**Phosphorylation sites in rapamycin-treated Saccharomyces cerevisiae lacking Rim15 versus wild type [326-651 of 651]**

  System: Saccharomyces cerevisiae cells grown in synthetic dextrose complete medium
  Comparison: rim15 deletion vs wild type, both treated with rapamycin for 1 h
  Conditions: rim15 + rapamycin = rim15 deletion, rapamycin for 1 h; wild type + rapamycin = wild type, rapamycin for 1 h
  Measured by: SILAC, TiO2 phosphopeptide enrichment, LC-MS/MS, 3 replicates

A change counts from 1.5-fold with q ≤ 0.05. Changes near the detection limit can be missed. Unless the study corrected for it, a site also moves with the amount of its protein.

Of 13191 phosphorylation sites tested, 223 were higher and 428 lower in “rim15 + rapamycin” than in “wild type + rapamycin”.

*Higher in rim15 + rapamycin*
  AKL1 S496 [P38080] [2.2-fold, 3/3 agree, q=0.05]
  FYV8 S681 [P46949] [2.1-fold, 3/3 agree, q=0.05]
  ACL4 S162 [Q03771] [2.1-fold, 3/3 agree, q=0.05]
  MMF1 S108 [P40185] [2.1-fold, 3/3 agree, q=0.05]
  AIM3 S608 [P38266] [2.1-fold, 3/3 agree, q=0.05]
  MSS4 S269 [P38994] [2.1-fold, 3/3 agree, q=0.05]
  HXT1 S16 [P32465] [2.1-fold, 3/3 agree, q=0.05]
  DAL81 S899 [P21657] [2.1-fold, 3/3 agree, q=0.05]
  EXO84 S716 [P38261] [2.1-fold, 3/3 agree, q=0.05]
  YEL043W S930 [P32618] [2.1-fold, 3/3 agree, q=0.05]
  SER33 S29 [P40510] [2.1-fold, 3/3 agree, q=0.05]
  DOA1 S457 [P36037] [2.1-fold, 3/3 agree, q=0.05]
  PIL1 T233 [P53252] [2.1-fold, 3/3 agree, q=0.05]
  SNQ2 T53 [P32568] [2.1-fold, 3/3 agree, q=0.05]
  ADK1 S140 [P07170] [2.1-fold, 3/3 agree, q=0.05]
  HOS4 S690 [P40480] [2-fold, 3/3 agree, q=0.05]
  REF2 S396 [P42073] [2-fold, 3/3 agree, q=0.05]
  FOL2 S23 [P51601] [2-fold, 3/3 agree, q=0.05]
  REB1 S355 [P21538] [2-fold, 3/3 agree, q=0.05]
  BCK1 S496 [Q01389] [2-fold, 3/3 agree, q=0.05]
  SSN2 S475 [P38931] [2-fold, 3/3 agree, q=0.05]
  SSN2 S472 [P38931] [2-fold, 3/3 agree, q=0.05]
  SPP41 S1067 [P38904] [2-fold, 3/3 agree, q=0.05]
  SEC31 S980 [P38968] [2-fold, 3/3 agree, q=0.05]
  RPS10B S98 [P46784] [2-fold, 3/3 agree, q=0.05]
  BUD6 S353 [P41697] [2-fold, 3/3 agree, q=0.05]
  KIN1 S534 [P13185] [2-fold, 3/3 agree, q=0.05]
  TFC7 S365 [Q12415] [2-fold, 3/3 agree, q=0.05]
  MOB1 S36 [P40484] [2-fold, 3/3 agree, q=0.05]
  YDL206W S336 [Q12424] [2-fold, 3/3 agree, q=0.05]
  TIF4631 S503 [P39935] [2-fold, 3/3 agree, q=0.05]
  DED81 S229 [P38707] [2-fold, 3/3 agree, q=0.05]
  ASK10 S344 [P48361] [2-fold, 3/3 agree, q=0.05]
  RAD7 S107 [P06779] [2-fold, 3/3 agree, q=0.05]
  TIF3 S65 [P34167] [2-fold, 3/3 agree, q=0.05]
  DAL81 S941 [P21657] [2-fold, 3/3 agree, q=0.05]
  FPS1 S175 [P23900] [2-fold, 3/3 agree, q=0.05]
  RGA2 S772 [Q06407] [2-fold, 3/3 agree, q=0.05]
  AXL2 S805 [P38928] [2-fold, 3/3 agree, q=0.05]
  BUD3 S1149 [P25558] [2-fold, 3/3 agree, q=0.05]
  PAM1 T787 [P37304] [2-fold, 3/3 agree, q=0.05]
  HER1 S1202 [Q12276] [1.9-fold, 3/3 agree, q=0.05]
  KKQ8 S232 [P36004] [1.9-fold, 3/3 agree, q=0.05]
  STE20 S291 [Q03497] [1.9-fold, 3/3 agree, q=0.05]
  MAM3 S475 [Q12296] [1.9-fold, 3/3 agree, q=0.05]
  KAR9 S496 [P32526] [1.9-fold, 3/3 agree, q=0.05]
  AVT1 S58 [P47082] [1.9-fold, 3/3 agree, q=0.05]
  MKS1 S239 [P34072] [1.9-fold, 3/3 agree, q=0.05]
  NRP1 S345 [P32770] [1.9-fold, 3/3 agree, q=0.05]
  LTE1 S276 [P07866] [1.9-fold, 3/3 agree, q=0.05]
  SEC16 S706 [P48415] [1.9-fold, 3/3 agree, q=0.05]
  MTC1 S339 [P47018] [1.9-fold, 3/3 agree, q=0.05]
  RHO5 T242 [P53879] [1.9-fold, 3/3 agree, q=0.05]
  SLA2 S308 [P33338] [1.9-fold, 3/3 agree, q=0.05]
  DPH5 S298 [P32469] [1.9-fold, 3/3 agree, q=0.05]
  SWI3 S231 [P32591] [1.9-fold, 3/3 agree, q=0.05]
  HOT1 S153 [Q03213] [1.8-fold, 3/3 agree, q=0.05]
  PAM1 S767 [P37304] [1.8-fold, 3/3 agree, q=0.05]
  TIF5 S172 [P38431] [1.8-fold, 3/3 agree, q=0.05]
  HOG1 Y176 [P32485] [1.8-fold, 3/3 agree, q=0.05]
  DNF2 S392 [Q12675] [1.8-fold, 3/3 agree, q=0.05]

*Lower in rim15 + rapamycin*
  RTN2 S245 [Q12443] [3.4-fold, 3/3 agree, q=0.05]
  STE2 S366 [D6VTK4] [3.4-fold, 3/3 agree, q=0.05]
  PTK2 S13 [P47116] [3.4-fold, 3/3 agree, q=0.05]
  DOT5 T30 [P40553] [3.4-fold, 3/3 agree, q=0.05]
  ROX1 S267 [P25042] [3.4-fold, 3/3 agree, q=0.05]
  PKH3 S753 [Q03306] [3.4-fold, 3/3 agree, q=0.05]
  LCP5 S288 [P40079] [3.4-fold, 3/3 agree, q=0.05]
  DSE3 S87 [Q08729] [3.4-fold, 3/3 agree, q=0.05]
  CAN1 S54 [P04817] [3.3-fold, 3/3 agree, q=0.05]
  UBR2 S1218 [Q07963] [3.3-fold, 3/3 agree, q=0.05]
  CDC24 S526 [P11433] [3.3-fold, 3/3 agree, q=0.05]
  SLA1 T818 [P32790] [3.3-fold, 3/3 agree, q=0.05]
  YER130C S164 [P39959] [3.3-fold, 3/3 agree, q=0.05]
  PRB1 S58 [P09232] [3.3-fold, 3/3 agree, q=0.05]
  GCS1 T161 [P35197] [3.3-fold, 3/3 agree, q=0.05]
  YBR225W S359 [P38321] [3.3-fold, 3/3 agree, q=0.05]
  VRP1 S709 [P37370] [3.3-fold, 3/3 agree, q=0.05]
  MIC10 T14 [Q96VH5] [3.3-fold, 3/3 agree, q=0.05]
  FUN19 S110 [P28003] [3.3-fold, 3/3 agree, q=0.05]
  BOI2 T388 [P39969] [3.3-fold, 3/3 agree, q=0.05]
  MSN4 T479 [P33749] [3.3-fold, 3/3 agree, q=0.05]
  ABP1 T165 [P15891] [3.2-fold, 3/3 agree, q=0.05]
  ECM25 S435 [P32525] [3.2-fold, 3/3 agree, q=0.05]
  PTR2 S9 [P32901] [3.2-fold, 3/3 agree, q=0.05]
  BDF2 S273 [Q07442] [3.2-fold, 3/3 agree, q=0.05]
  PXL1 S344 [P36166] [3.2-fold, 3/3 agree, q=0.05]
  DBF20 S325 [P32328] [3.2-fold, 3/3 agree, q=0.05]
  NUP2 T392 [P32499] [3.2-fold, 3/3 agree, q=0.05]
  LSB3 S381 [P43603] [3.2-fold, 3/3 agree, q=0.05]
  MSA1 S167 [Q08471] [3.2-fold, 3/3 agree, q=0.05]
  GIP2 S51 [P40036] [3.2-fold, 3/3 agree, q=0.05]
  SYP1 S385 [P25623] [3.2-fold, 3/3 agree, q=0.05]
  HSP12 S21 [P22943] [3.2-fold, 3/3 agree, q=0.05]
  COA4 S2 [Q05809] [3.2-fold, 3/3 agree, q=0.05]
  KEL1 S94 [P38853] [3.2-fold, 3/3 agree, q=0.05]
  NEW1 S1146 [Q08972] [3.1-fold, 3/3 agree, q=0.05]
  PAN1 S748 [P32521] [3.1-fold, 3/3 agree, q=0.05]
  TSL1 S79 [P38427] [3.1-fold, 3/3 agree, q=0.05]
  IGD1 T8 [P43598] [3.1-fold, 3/3 agree, q=0.05]
  INP53 T1061 [Q12271] [3.1-fold, 3/3 agree, q=0.05]
  BUD4 S96 [P47136] [3.1-fold, 3/3 agree, q=0.05]
  GGA2 S182 [P38817] [3.1-fold, 3/3 agree, q=0.05]
  WHI5 T215 [Q12416] [3.1-fold, 3/3 agree, q=0.05]
  PTR2 S45 [P32901] [3.1-fold, 3/3 agree, q=0.05]
  NUD1 S140 [P32336] [3.1-fold, 3/3 agree, q=0.05]
  ALT1 S77 [P52893] [3.1-fold, 3/3 agree, q=0.05]
  SIZ1 S811 [Q04195] [3.1-fold, 3/3 agree, q=0.05]
  GCD1 S296 [P09032] [3.1-fold, 3/3 agree, q=0.05]
  NOT5 T306 [Q12514] [3.1-fold, 3/3 agree, q=0.05]
  HOF1 S366 [Q05080] [3.1-fold, 3/3 agree, q=0.05]
  BEM2 S38 [P39960] [3.1-fold, 3/3 agree, q=0.05]
  ECM3 S312 [Q99252] [3.1-fold, 3/3 agree, q=0.05]
  GNP1 S29 [P48813] [3.1-fold, 3/3 agree, q=0.05]
  UBX7 T349 [P38349] [3.1-fold, 3/3 agree, q=0.05]
  CAN1 S4 [P04817] [3.1-fold, 3/3 agree, q=0.05]
  GAL11 S767 [P19659] [3-fold, 3/3 agree, q=0.05]
  SPA2 S906 [P23201] [3-fold, 3/3 agree, q=0.05]
  HSP12 S59 [P22943] [3-fold, 3/3 agree, q=0.05]
  NAB2 T254 [P32505] [3-fold, 3/3 agree, q=0.05]
  GAT1 S399 [P43574] [3-fold, 3/3 agree, q=0.05]
  YCS4 S495 [Q06156] [3-fold, 3/3 agree, q=0.05]
  MIH1 S82 [P23748] [3-fold, 3/3 agree, q=0.05]
  HPR1 S673 [P17629] [3-fold, 3/3 agree, q=0.05]
  NET1 S440 [P47035] [3-fold, 3/3 agree, q=0.05]
  NET1 S744 [P47035] [3-fold, 3/3 agree, q=0.05]
  BUD3 S1276 [P25558] [3-fold, 3/3 agree, q=0.05]
  PCL7 S58 [P40186] [3-fold, 3/3 agree, q=0.05]
  ETT1 T34 [Q08421] [3-fold, 3/3 agree, q=0.05]
  YHR097C T76 [P38809] [3-fold, 3/3 agree, q=0.05]
  SDH8 S95 [P38345] [3-fold, 3/3 agree, q=0.05]
  RSC30 S135 [P38781] [2.9-fold, 3/3 agree, q=0.05]
  BNI5 S97 [P53890] [2.9-fold, 3/3 agree, q=0.05]
  SPO12 S118 [P17123] [2.9-fold, 3/3 agree, q=0.05]
  YLR177W S34 [Q06251] [2.9-fold, 3/3 agree, q=0.05]
  MSH6 T42 [Q03834] [2.9-fold, 3/3 agree, q=0.05]
  BFR1 T336 [P38934] [2.9-fold, 3/3 agree, q=0.05]
  SWI4 T20 [P25302] [2.9-fold, 3/3 agree, q=0.05]
  SCS2 T204 [P40075] [2.9-fold, 3/3 agree, q=0.05]
  NSP1 T5 [P14907] [2.9-fold, 3/3 agree, q=0.05]
  TDA1 T538 [Q03533] [2.9-fold, 3/3 agree, q=0.05]
  SST2 S617 [P11972] [2.9-fold, 3/3 agree, q=0.05]
  PKH1 S514 [Q03407] [2.9-fold, 3/3 agree, q=0.05]
  YBR138C T85 [P38277] [2.9-fold, 3/3 agree, q=0.05]
  RAD23 S138 [P32628] [2.9-fold, 3/3 agree, q=0.05]
  BNI1 T1918 [P41832] [2.9-fold, 3/3 agree, q=0.05]
  TFG1 S19 [P41895] [2.9-fold, 3/3 agree, q=0.05]
  FUN19 S207 [P28003] [2.9-fold, 3/3 agree, q=0.05]
  ULP1 S174 [Q02724] [2.8-fold, 3/3 agree, q=0.05]
  AIM44 S195 [Q99299] [2.8-fold, 3/3 agree, q=0.05]
  KEL1 T604 [P38853] [2.8-fold, 3/3 agree, q=0.05]
  CNM67 S85 [P53865] [2.8-fold, 3/3 agree, q=0.05]
  MSB1 S776 [P21339] [2.8-fold, 3/3 agree, q=0.05]
  CTR1 S335 [P49573] [2.8-fold, 3/3 agree, q=0.05]
  SSK1 S90 [Q07084] [2.8-fold, 3/3 agree, q=0.05]
  RGA2 T561 [Q06407] [2.8-fold, 3/3 agree, q=0.05]
  NOT5 S256 [Q12514] [2.8-fold, 3/3 agree, q=0.05]
  ATG9 S250 [Q12142] [2.8-fold, 3/3 agree, q=0.05]
  BCK1 S1472 [Q01389] [2.8-fold, 3/3 agree, q=0.05]
  PEF1 S55 [P53238] [2.8-fold, 3/3 agree, q=0.05]
  HIP1 S66 [P06775] [2.8-fold, 3/3 agree, q=0.05]
  CUE5 T367 [Q08412] [2.8-fold, 3/3 agree, q=0.05]
  TSL1 S77 [P38427] [2.8-fold, 3/3 agree, q=0.05]
  YNG2 S183 [P38806] [2.8-fold, 3/3 agree, q=0.05]
  KIN2 S885 [P13186] [2.8-fold, 3/3 agree, q=0.05]
  BIM1 S139 [P40013] [2.8-fold, 3/3 agree, q=0.05]
  BUD4 S119 [P47136] [2.8-fold, 3/3 agree, q=0.05]
  NUP60 T460 [P39705] [2.7-fold, 3/3 agree, q=0.05]
  PBP1 T150 [P53297] [2.7-fold, 3/3 agree, q=0.05]
  CUE5 T384 [Q08412] [2.7-fold, 3/3 agree, q=0.05]
  NOP4 S377 [P37838] [2.7-fold, 3/3 agree, q=0.05]
  UBP13 S261 [P38187] [2.7-fold, 3/3 agree, q=0.05]
  PSP2 S340 [P50109] [2.7-fold, 3/3 agree, q=0.05]
  TSL1 S161 [P38427] [2.7-fold, 3/3 agree, q=0.05]
  STB1 S413 [P42845] [2.7-fold, 3/3 agree, q=0.05]
  NUP2 S66 [P32499] [2.7-fold, 3/3 agree, q=0.05]
  GGA1 S374 [Q06336] [2.7-fold, 3/3 agree, q=0.05]
  TCB3 S1373 [Q03640] [2.7-fold, 3/3 agree, q=0.05]
  MTR4 S90 [P47047] [2.7-fold, 3/3 agree, q=0.05]
  SOL2 S64 [P37262] [2.7-fold, 3/3 agree, q=0.05]
  SNT1 T357 [P25357] [2.7-fold, 3/3 agree, q=0.05]
  BNI5 S325 [P53890] [2.7-fold, 3/3 agree, q=0.05]
  YGR130C S249 [P53278] [2.7-fold, 3/3 agree, q=0.05]
  ALR1 S255 [Q08269] [2.7-fold, 3/3 agree, q=0.05]
  YRO2 S293 [P38079] [2.6-fold, 3/3 agree, q=0.05]
  AQY3 S189 [P43549] [2.6-fold, 3/3 agree, q=0.05]
  STU1 S745 [P38198] [2.6-fold, 3/3 agree, q=0.05]
  SND1 S674 [Q04007] [2.6-fold, 3/3 agree, q=0.05]
  RPH1 S412 [P39956] [2.6-fold, 3/3 agree, q=0.05]
  RGA2 S290 [Q06407] [2.6-fold, 3/3 agree, q=0.05]
  YLR271W S190 [Q06152] [2.6-fold, 3/3 agree, q=0.05]
  SPA2 S883 [P23201] [2.6-fold, 3/3 agree, q=0.05]
  TDA1 S380 [Q03533] [2.6-fold, 3/3 agree, q=0.05]
  TDA1 S449 [Q03533] [2.6-fold, 3/3 agree, q=0.05]
  GGA1 S375 [Q06336] [2.6-fold, 3/3 agree, q=0.05]
  PGI1 S5 [P12709] [2.6-fold, 3/3 agree, q=0.05]
  NSG2 S74 [P53898] [2.6-fold, 3/3 agree, q=0.05]
  TDA1 S525 [Q03533] [2.6-fold, 3/3 agree, q=0.05]
  UPC2 T167 [Q12151] [2.6-fold, 3/3 agree, q=0.05]
  GIP2 S221 [P40036] [2.6-fold, 3/3 agree, q=0.05]
  NUP1 T313 [P20676] [2.6-fold, 3/3 agree, q=0.05]
  ABF1 S459 [P14164] [2.6-fold, 3/3 agree, q=0.05]
  YAK1 T288 [P14680] [2.5-fold, 3/3 agree, q=0.05]
  BOI2 S519 [P39969] [2.5-fold, 3/3 agree, q=0.05]
  CMK1 S420 [P27466] [2.5-fold, 3/3 agree, q=0.05]
  ZAP1 S515 [P47043] [2.5-fold, 3/3 agree, q=0.05]
  QDR2 S40 [P40474] [2.5-fold, 3/3 agree, q=0.05]
  RSC2 T243 [Q06488] [2.5-fold, 3/3 agree, q=0.05]
  NRG1 T89 [Q03125] [2.5-fold, 3/3 agree, q=0.05]
  SPA2 S910 [P23201] [2.5-fold, 3/3 agree, q=0.05]
  SET2 S522 [P46995] [2.5-fold, 3/3 agree, q=0.05]
  PKH3 T760 [Q03306] [2.5-fold, 3/3 agree, q=0.05]
  SUR1 S349 [P33300] [2.5-fold, 3/3 agree, q=0.05]
  DNF2 T70 [Q12675] [2.5-fold, 3/3 agree, q=0.05]
  PKH1 S493 [Q03407] [2.5-fold, 3/3 agree, q=0.05]
  KIN1 T565 [P13185] [2.5-fold, 3/3 agree, q=0.05]
  NUP159 S735 [P40477] [2.5-fold, 3/3 agree, q=0.05]
  BOI1 S564 [P38041] [2.5-fold, 3/3 agree, q=0.05]
  EAP1 T372 [P36041] [2.5-fold, 3/3 agree, q=0.05]
  SEC16 S970 [P48415] [2.5-fold, 3/3 agree, q=0.05]
  KEL1 T465 [P38853] [2.5-fold, 3/3 agree, q=0.05]
  SWE1 S379 [P32944] [2.5-fold, 3/3 agree, q=0.05]
  KCS1 S581 [Q12494] [2.5-fold, 3/3 agree, q=0.05]
  YER079W S7 [P40052] [2.5-fold, 3/3 agree, q=0.05]
  WHI4 S25 [Q07655] [2.5-fold, 3/3 agree, q=0.05]
  WSC4 S514 [P38739] [2.5-fold, 3/3 agree, q=0.05]
  AHC1 S282 [Q12433] [2.5-fold, 3/3 agree, q=0.05]
  FUN30 T131 [P31380] [2.5-fold, 3/3 agree, q=0.05]
  YBR071W S76 [P38243] [2.5-fold, 3/3 agree, q=0.05]
  SHP1 S155 [P34223] [2.4-fold, 3/3 agree, q=0.05]
  STE2 T329 [D6VTK4] [2.4-fold, 3/3 agree, q=0.05]
  VSB1 S149 [P53273] [2.4-fold, 3/3 agree, q=0.05]
  DCS2 S341 [Q12123] [2.4-fold, 3/3 agree, q=0.05]
  BUD8 T132 [P41698] [2.4-fold, 3/3 agree, q=0.05]
  TPS2 S890 [P31688] [2.4-fold, 3/3 agree, q=0.05]
  SMY2 S602 [P32909] [2.4-fold, 3/3 agree, q=0.05]
  CIC1 S10 [P38779] [2.4-fold, 3/3 agree, q=0.05]
  HBT1 S857 [Q07653] [2.4-fold, 3/3 agree, q=0.05]
  ALY2 T777 [P47029] [2.4-fold, 3/3 agree, q=0.05]
  YRB2 T31 [P40517] [2.4-fold, 3/3 agree, q=0.05]
  CDC15 T13 [P27636] [2.4-fold, 3/3 agree, q=0.05]
  LTE1 S212 [P07866] [2.4-fold, 3/3 agree, q=0.05]
  GPH1 S19 [P06738] [2.4-fold, 3/3 agree, q=0.05]
  RPG1 S926 [P38249] [2.4-fold, 3/3 agree, q=0.05]
  YMR124W T493 [P39523] [2.4-fold, 3/3 agree, q=0.05]
  PRK1 S583 [P40494] [2.4-fold, 3/3 agree, q=0.05]
  RSF2 T665 [P46974] [2.4-fold, 3/3 agree, q=0.05]
  IRA2 S928 [P19158] [2.4-fold, 3/3 agree, q=0.05]
  DNF1 S1496 [P32660] [2.4-fold, 3/3 agree, q=0.05]
  FRT1 S167 [Q99332] [2.4-fold, 3/3 agree, q=0.05]
  KIN82 S206 [P25341] [2.4-fold, 3/3 agree, q=0.05]
  CRM2 T105 [Q12275] [2.4-fold, 3/3 agree, q=0.05]
  PFK2 S166 [P16862] [2.3-fold, 3/3 agree, q=0.05]
  MCM4 S82 [P30665] [2.3-fold, 3/3 agree, q=0.05]
  KEL1 S494 [P38853] [2.3-fold, 3/3 agree, q=0.05]
  SNC2 S58 [P33328] [2.3-fold, 3/3 agree, q=0.05]
  BFA1 S267 [P47113] [2.3-fold, 3/3 agree, q=0.05]
  MNR2 S21 [P35724] [2.3-fold, 3/3 agree, q=0.05]
  GCS1 T170 [P35197] [2.3-fold, 3/3 agree, q=0.05]
  SYH1 S27 [Q02875] [2.3-fold, 3/3 agree, q=0.05]
  BSP1 S220 [Q06604] [2.3-fold, 3/3 agree, q=0.05]
  KIN1 S973 [P13185] [2.3-fold, 3/3 agree, q=0.05]
  SPC42 T6 [P36094] [2.3-fold, 3/3 agree, q=0.05]
  TGL4 S715 [P36165] [2.3-fold, 3/3 agree, q=0.05]
  BEM1 S21 [P29366] [2.3-fold, 3/3 agree, q=0.05]
  SPA2 S868 [P23201] [2.3-fold, 3/3 agree, q=0.05]
  YAP3 T2 [P38749] [2.3-fold, 3/3 agree, q=0.05]
  NUP53 S206 [Q03790] [2.3-fold, 3/3 agree, q=0.05]
  ETT1 S33 [Q08421] [2.3-fold, 3/3 agree, q=0.05]
  RTC1 S1036 [Q08281] [2.3-fold, 3/3 agree, q=0.05]
  ASG1 S713 [P40467] [2.3-fold, 3/3 agree, q=0.05]
  SEC10 S485 [Q06245] [2.3-fold, 3/3 agree, q=0.05]
  DAL5 S12 [P15365] [2.3-fold, 3/3 agree, q=0.05]
  HOS4 S134 [P40480] [2.3-fold, 3/3 agree, q=0.05]
  UTP14 T582 [Q04500] [2.3-fold, 3/3 agree, q=0.05]
  SRC1 T283 [Q03707] [2.3-fold, 3/3 agree, q=0.05]
  TPO1 S76 [Q07824] [2.3-fold, 3/3 agree, q=0.05]
  RIM4 S525 [P38741] [2.3-fold, 3/3 agree, q=0.05]
  KEL1 T572 [P38853] [2.3-fold, 3/3 agree, q=0.05]
  TOS4 S78 [Q06266] [2.3-fold, 3/3 agree, q=0.05]
  YER079W S41 [P40052] [2.3-fold, 3/3 agree, q=0.05]
  CTR1 S330 [P49573] [2.3-fold, 3/3 agree, q=0.05]
  CAN1 S38 [P04817] [2.2-fold, 3/3 agree, q=0.05]
  MAD3 T478 [P47074] [2.2-fold, 3/3 agree, q=0.05]
  UBP3 S400 [Q01477] [2.2-fold, 3/3 agree, q=0.05]
  NOT3 T305 [P06102] [2.2-fold, 3/3 agree, q=0.05]
  SDH8 T60 [P38345] [2.2-fold, 3/3 agree, q=0.05]
  TGL4 T675 [P36165] [2.2-fold, 3/3 agree, q=0.05]
  STE20 S224 [Q03497] [2.2-fold, 3/3 agree, q=0.05]
  SCP160 S85 [P06105] [2.2-fold, 3/3 agree, q=0.05]
  POL12 S101 [P38121] [2.2-fold, 3/3 agree, q=0.05]
  RSF2 T332 [P46974] [2.2-fold, 3/3 agree, q=0.05]
  BCK1 S294 [Q01389] [2.2-fold, 3/3 agree, q=0.05]
  POM34 T221 [Q12445] [2.2-fold, 3/3 agree, q=0.05]
  MLF3 T87 [P32047] [2.2-fold, 3/3 agree, q=0.05]
  NBA1 S194 [Q08229] [2.2-fold, 3/3 agree, q=0.05]
  SVL3 S714 [Q03088] [2.2-fold, 3/3 agree, q=0.05]
  SVL3 T717 [Q03088] [2.2-fold, 3/3 agree, q=0.05]
  BCK2 T718 [P33306] [2.2-fold, 3/3 agree, q=0.05]
  NOT3 S442 [P06102] [2.2-fold, 3/3 agree, q=0.05]
  NUP60 S171 [P39705] [2.2-fold, 3/3 agree, q=0.05]
  NUP157 T4 [P40064] [2.2-fold, 3/3 agree, q=0.05]
  MSA2 S264 [P36157] [2.2-fold, 3/3 agree, q=0.05]
  WSC4 S588 [P38739] [2.2-fold, 3/3 agree, q=0.05]
  DCS2 T340 [Q12123] [2.2-fold, 3/3 agree, q=0.05]
  RAX1 S129 [Q08760] [2.2-fold, 3/3 agree, q=0.05]
  KCC4 S439 [P25389] [2.2-fold, 3/3 agree, q=0.05]
  CDC5 T23 [P32562] [2.1-fold, 3/3 agree, q=0.05]
  PEP12 S2 [P32854] [2.1-fold, 3/3 agree, q=0.05]
  TOF2 T662 [Q02208] [2.1-fold, 3/3 agree, q=0.05]
  SWA2 S31 [Q06677] [2.1-fold, 3/3 agree, q=0.05]
  VRP1 S731 [P37370] [2.1-fold, 3/3 agree, q=0.05]
  HAL9 T43 [Q12180] [2.1-fold, 3/3 agree, q=0.05]
  TY1B-LR3 T1006 [P0C2I6] [2.1-fold, 3/3 agree, q=0.05]
  DEF1 S260 [P35732] [2.1-fold, 3/3 agree, q=0.05]
  AKL1 S504 [P38080] [2.1-fold, 3/3 agree, q=0.05]
  BAP2 S3 [P38084] [2.1-fold, 3/3 agree, q=0.05]
  MMR1 S37 [Q06324] [2.1-fold, 3/3 agree, q=0.05]
  ACE2 S709 [P21192] [2.1-fold, 3/3 agree, q=0.05]
  GIP2 S137 [P40036] [2-fold, 3/3 agree, q=0.05]
  SNC1 S59 [P31109] [2-fold, 3/3 agree, q=0.05]
  SKG3 S6 [Q06315] [2-fold, 3/3 agree, q=0.05]
  SDS24 S94 [P38314] [2-fold, 3/3 agree, q=0.05]
  KSP1 T526 [P38691] [2-fold, 3/3 agree, q=0.05]
  DAL81 S6 [P21657] [2-fold, 3/3 agree, q=0.05]
  IRC24 T208 [P40580] [2-fold, 3/3 agree, q=0.05]